Uncharacterized protein (PP_5737), Pseudomonas putida

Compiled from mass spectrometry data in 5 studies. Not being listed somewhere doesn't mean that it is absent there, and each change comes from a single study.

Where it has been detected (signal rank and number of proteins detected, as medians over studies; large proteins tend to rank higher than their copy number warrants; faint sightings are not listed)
* cultured cells  #520 of 2600 (5 studies, 250 to 590)

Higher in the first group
* CRISPRi PP_0368+PP_0751+PP_0813 vs control strain — Pseudomonas putida KT2440 CRISPRi strains engineered for isoprenol production — 1.9-fold (n=3)
* CRISPRi PP_0368+PP_0751+PP_4189 vs control strain — Pseudomonas putida KT2440 CRISPRi strains engineered for isoprenol production — 2.4-fold (n=3)
* CRISPRi PP_0368+PP_0812+PP_0813+PP_0815 vs control strain — Pseudomonas putida KT2440 CRISPRi strains engineered for isoprenol production — 1.7-fold (n=3)
* CRISPRi PP_0368+PP_0812+PP_0814 vs control strain — Pseudomonas putida KT2440 CRISPRi strains engineered for isoprenol production — 2.2-fold (n=3); this study has 6 more such comparisons

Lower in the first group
* CRISPRi PP_0751+PP_1317 vs control strain — Pseudomonas putida KT2440 CRISPRi strains engineered for isoprenol production — 2-fold (n=3)